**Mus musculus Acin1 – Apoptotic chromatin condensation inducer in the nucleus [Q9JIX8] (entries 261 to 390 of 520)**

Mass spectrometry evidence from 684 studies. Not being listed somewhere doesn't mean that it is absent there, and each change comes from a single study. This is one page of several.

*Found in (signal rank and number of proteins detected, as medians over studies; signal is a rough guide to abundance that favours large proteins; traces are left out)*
- Hoxb8-derived neutrophils: rank 1900 of 3900 (1 study)
- striatum: rank 2200 of 5700 (7 studies, 1100 to 3900)
- lymph node fibroblastic reticular cells: rank 1600 of 2800 (1 study)
- gonadal adipose tissue: rank 2400 of 6400 (1 study)
- hypothalamus: rank 2400 of 6300 (5 studies, 2100 to 3700)
- colon: rank 2000 of 4400 (8 studies, middle half 1400 to 2200)
- KP-1 cells: rank 1800 of 3600 (1 study)
- muscle-tendon junction: rank 1800 of 3400 (1 study)
- activated T cells: rank 1500 of 2300 (1 study)
- brown adipose tissue: rank 2300 of 5300 (6 studies, 1200 to 3100)
- Hepa 1-6 cells: rank 2500 of 6100 (2 studies, 2500 to 2600)
- left ventricle: rank 2300 of 4700 (4 studies, 1600 to 3200)
- sciatic nerve: rank 2700 of 6400 (5 studies, 1600 to 3300)
- circle of Willis: rank 2100 of 4000 (1 study)
- right ventricle: rank 2300 of 4800 (2 studies, 2300 to 2400)
- bone marrow-derived dendritic cells (Mus musculus with Murine coronavirus): rank 1700 of 2600 (1 study)
- RAW264.7 cells (Mus musculus with Streptococcus suis): rank 1800 of 2800 (1 study)
- 3T3-L1 adipocytes: rank 1900 of 3000 (1 study)
- cortico-hippocampal neurons: rank 2200 of 4000 (1 study)
- visceral adipose tissue: rank 2800 of 6300 (2 studies, 1800 to 3800)
- aorta: rank 2400 of 4400 (3 studies, 1900 to 2400)
- retinal progenitor cells: rank 2500 of 4700 (1 study)
- soleus muscle: rank 2600 of 4800 (3 studies, 2400 to 2900)
- full-grown oocytes: rank 2500 of 4200 (1 study)
- brainstem: rank 2700 of 5000 (2 studies, 2200 to 3100)
- right atrium: rank 2800 of 5500 (2 studies, 2200 to 3500)
- subcutaneous adipose tissue: rank 3100 of 6200 (2 studies, 2300 to 3900)
- left atrium: rank 3000 of 5300 (2 studies, 2300 to 3600)
- late 2-cell embryo: rank 3100 of 5200 (2 studies, 2800 to 3300)
- sperm: rank 2900 of 4600 (2 studies, 2900 to 3000)
- cortex: rank 3300 of 5400 (2 studies, 2300 to 4200)
- late 1-cell embryo: rank 3300 of 5200 (2 studies, 3100 to 3400)
- MII oocytes: rank 3400 of 5200 (2 studies, 3300 to 3600)
- nucleus accumbens: rank 3500 of 5400 (1 study)
- mammary xenograft tumor (Homo sapiens with Mus musculus): rank 5000 of 8100 (1 study)

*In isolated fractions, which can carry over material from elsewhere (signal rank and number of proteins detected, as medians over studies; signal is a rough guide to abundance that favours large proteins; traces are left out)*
- forebrain excitatory neurons, nucleus: rank 60 of 2100 (1 study)
- embryonic fibroblasts, chromatin gradient fraction 2: rank 78 of 1900 (1 study)
- embryonic stem cells, chromatin: rank 110 of 3700 (4 studies, 25 to 230)
- embryonic fibroblasts, chromatin gradient fraction 3: rank 76 of 990 (1 study)
- early differentiated embryonic stem cells, chromatin: rank 160 of 4200 (1 study)
- pachytene/diplotene/diakinesis spermatocytes, chromatin: rank 120 of 2000 (1 study)
- pluripotent stem cells, chromatin: rank 200 of 5600 (1 study)
- embryonic stem cells, nuclear extract: rank 180 of 3200 (2 studies, 150 to 200)
- epiblast stem cells, chromatin: rank 210 of 4000 (1 study)
- brain, RNA-bound proteins (XRNAX): rank 92 of 670 (1 study)
- leptotene/zygotene spermatocytes, chromatin: rank 160 of 1700 (1 study)
- retina outer nuclear layer, outer nuclear layer: rank 230 of 3200 (1 study)
- embryonic fibroblasts, chromatin gradient fraction 4: rank 180 of 1900 (1 study)
- embryonic stem cells, mitotic chromosomes: rank 310 of 3100 (1 study)
- iKras PDAC cells, RNA-bound proteins (OOPS interface): rank 290 of 2200 (1 study)
- C2C12 cells, nucleus: rank 540 of 5800 (1 study)
- embryonic stem cells, nucleus: rank 480 of 4200 (3 studies, 120 to 520)
- testis, 80S ribosomes: rank 300 of 1400 (1 study)
- mesothelial cells, membranes: rank 650 of 6000 (1 study)
- prostate dorsolateral lobe, extracellular matrix: rank 310 of 1200 (1 study)
- liver, post-nuclear supernatant: rank 550 of 3800 (1 study)
- liver, nuclear extract: rank 760 of 6500 (1 study)
- small intestinal epithelial cells, membranes: rank 820 of 6400 (1 study)
- spinal cord, insoluble fraction: rank 640 of 3800 (1 study)
- hepatic stellate cells, membranes: rank 660 of 3900 (1 study)
- retina, membranes: rank 710 of 4200 (1 study)
- dental epithelium, nucleus: rank 490 of 2000 (1 study)
- MH-S cells, extracellular vesicles: rank 770 of 4300 (1 study)
- kidney, nuclear extract: rank 1000 of 7200 (1 study)
- stem cells, chromatin: rank 810 of 4600 (1 study)
- pancreas, soluble fraction: rank 770 of 4000 (1 study)
- MC38 cells, culture medium: rank 520 of 1800 (1 study)
- inferior colliculus, synaptosome-enriched P2 fraction: rank 880 of 4700 (1 study)
- iKras PDAC cells, OOPS organic phase: rank 690 of 2600 (1 study)
- primary hepatocytes, culture medium: rank 740 of 2900 (1 study)
- neocortex, 80S ribosomes: rank 670 of 2200 (1 study)
- bone marrow, membranes: rank 1500 of 8500 (1 study)
- bone marrow neutrophils, neutrophil extracellular traps: rank 1100 of 4600 (1 study)
- cerebral cortex, synaptoneurosomes: rank 1500 of 8600 (1 study)
- bone marrow, cytoplasm: rank 1500 of 7300 (1 study)
- small intestinal epithelial cells, cytosol: rank 1300 of 4900 (1 study)
- lung, nuclear extract: rank 1600 of 7400 (1 study)
- heart, membranes: rank 1400 of 4900 (1 study)

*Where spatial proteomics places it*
- nucleus: liver, RAW264.7 cells
- nucleus, non-chromatin: E14TG2a cells

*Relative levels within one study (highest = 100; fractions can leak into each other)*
- intestinal crypt (Paneth cell-enriched) 100, intestinal smooth muscle 38, intestinal villus 34
- lung 100, spleen 90, thymus 47
- blastocyst 100, morula 60, 8-cell embryo 47, 4-cell embryo 34, down to MII oocytes 24
- microglia 100, cultured microglia 24, BV-2 cells 14
- cerebellum 100, hippocampus 52, cerebral cortex 46
- small intestine 100, kidney 92, liver 89, large intestine 83, down to gonadal adipose tissue 46
- paw skin 100, dorsal root ganglion 56, sciatic nerve 42, dorsal spinal cord 35
- fractions of neural stem cells: nucleus 100, whole 14, cytosol 9
- cerebellum 100, olfactory bulb 71, septum 49, frontal cortex 46, down to striatum 38

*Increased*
- trametinib plus nintedanib (3 days) vs untreated — secreted proteins in concentrated culture supernatant of mouse 9091 pancreatic cancer cells — 2.4× (n=3)
- trametinib plus nintedanib (7 days) vs untreated — secreted proteins in concentrated culture supernatant of mouse 9091 pancreatic cancer cells — 3× (n=3)
- blastocyst vs full-grown oocyte — blastocysts from C57BL/6J female x PWK/PhJ male mice, cultured in vitro from 8-cell embryos vs full-grown oocytes of C57BL/6J female mice — 81× (n=2)
- sorafenib vs DMSO — C2C12 mouse myotubes — 1.6× (n=3)
- Acly shRNA knockdown vs control — mouse C3H10T1/2 cells — 1.5× (n=3)
- lysolecithin lesion at 7 dpi vs no injection — corpus callosum of mice — 1.6× (n=4)
- 4 weeks high-fat diet then 4 weeks chow vs 8 weeks regular chow — epididymal visceral white adipose tissue of mice — 2.8× (n=5)
- type 2 diabetes (DMSO vehicle) vs healthy control — hippocampus of adult mice — 1.6× (n=4)
- wild-type Citrobacter rodentium infection vs uninfected — intestinal epithelial cells isolated from the colon of mice — 1.6× (n=2)
- unilateral ureteral obstruction vs sham operation — kidney of adult mice — 3.5× (n=5)
- Apc/Smad4 intestinal cancer cachexia vs wild-type littermates, females — liver of C57BL/6N-background mice — 1.3× (n=2)
- osmotic stress (sucrose 450 mosm/L, 24 h) vs control medium, both mock transfected — mouse embryonic fibroblast (MEF) cells — 1.7× (n=5)
- osmotic stress (sucrose 450 mosm/L, 24 h) vs control medium, both Bpgm knockdown — mouse embryonic fibroblast (MEF) cells — 1.6× (n=5)
- APP NL-G-F knock-in vs wild type, 12 months old — CD11b-positive microglia isolated from cerebrum of mice — 1.6× (n=3)
- 4F mini-oocytes (day 21) vs in vivo fully grown oocytes — oocyte-like cells (mini-oocytes) induced in culture from mouse embryonic stem cells vs fully grown oocytes collected from ovaries of mice — 4.3× (n=3)
- 8F mini-oocytes (day 21) vs in vivo fully grown oocytes — oocyte-like cells (mini-oocytes) induced in culture from mouse embryonic stem cells vs fully grown oocytes collected from ovaries of mice — 3.4× (n=3)
- Mfn2 knockout vs control, at 8 weeks — YFP-high sorted Purkinje neurons of mice — 2.1× (n=3)
- Ube2h conditional knockout (Vav1-Cre) vs wild type — sorted blood reticulocytes of mice — 1.5× (n=3)
- Maea conditional knockout (Vav1-Cre) vs wild type — sorted blood reticulocytes of mice — 1.6× (n=2)
- spared nerve injury vs sham surgery, 14 days after — sciatic nerve of 4-week-old male mice — 1.6× (n=6)
- early pachytene vs zygotene spermatocytes — sorted male germ cells from mouse testis — 1.7× (n=3)

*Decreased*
- anti-IgM + anti-CD40 (40 h) vs naive — B cells purified from lymph nodes of adult C57BL/6 mice — 1.5× (n=3)
- 4 weeks vs 1 week of age — brain of C57BL/6J mice — 1.5× (n=9)
- interferon gamma vs untreated — cultured Kras-driven mouse cancer cells (PMXS vector control line) — 1.4× (n=3)
- CD3/CD28 activation for 48 h vs non-stimulated, empty vector — primary CD4+ T cells from mice transduced with an empty vector — 1.6× (n=4)
- Ctu1 knockout vs control, both with 50 nM rapamycin — mouse EPP2 pancreatic cancer cells with doxycycline-induced Cas9 — 1.7× (n=5)
- Elp3 knockout vs control, both with 50 nM rapamycin — mouse EPP2 pancreatic cancer cells with doxycycline-induced Cas9 — 1.7× (n=5)
- 50 nM rapamycin (40 h) vs DMSO in Ctu1 knockout cells — mouse EPP2 pancreatic cancer cells with doxycycline-induced Cas9 — 1.9× (n=5)
- 4 weeks vs 1 week of age — kidney of C57BL/6J mice — 1.6× (n=10)
- Slc33a1 knockout with empty vector vs Slc33a1 cDNA add-back — Slc33a1 knockout KPK mouse lung cancer cells — 2× (n=3)
- postnatal day 1 vs embryonic day 15.5, wild type — whole lenses of postnatal day 1 C57BL/6J mice vs whole lenses of embryonic day 15.5 C57BL/6J mice — 1.5× (n=3)
- postnatal day 5 vs day 2 — oocytes isolated from mouse ovaries — 1.8× (n=6)
- postnatal day 15 vs day 10 — oocytes isolated from mouse ovaries — 1.8× (n=6)
- beta-cell Vps41 knockout vs floxed control — pancreatic islets of female mice — 1.6× (n=3)
- 24 h 2D culture of primary hepatocytes vs whole liver — primary hepatocytes isolated from liver of adult male C57BL/6NTac mice and 2D-cultured vs liver of adult male C57BL/6NTac mice — 2.9× (n=8)

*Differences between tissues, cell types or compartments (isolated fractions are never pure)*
- MoVes vs small EVs — extracellular vesicles from mouse 4T1 breast cancer cells — 4.8× lower (n=3)
- brain capillary fraction vs whole brain lysate — Mus musculus — 2.5× higher (n=4)
- isolated brain endothelial cells vs full brain tissue — Mus musculus — 4.9× higher (n=4)
- cerebellum vs frontal cortex — Mus musculus — 2.1× higher (n=8)
- dentate gyrus granule cells vs CA pyramidal cells — Mus musculus — 1.8× higher (n=2)
- dorsal spinal cord vs dorsal root ganglia — Mus musculus — 1.6× lower (n=6)